**TYS1 (Tyrosine--tRNA ligase) in Candida albicans**

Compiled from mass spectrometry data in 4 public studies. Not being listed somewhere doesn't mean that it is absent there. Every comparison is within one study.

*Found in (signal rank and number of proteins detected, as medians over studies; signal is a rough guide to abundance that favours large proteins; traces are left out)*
* cultured cells | #380 of 3600 (3 studies, 360 to 420)
* bone marrow-derived macrophages (Mus musculus with Candida albicans) | #1800 of 9300 (1 study)

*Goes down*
* Lee medium vs YNB minimal medium [Candida albicans SC5314 cells]: 1.5-fold (n=4)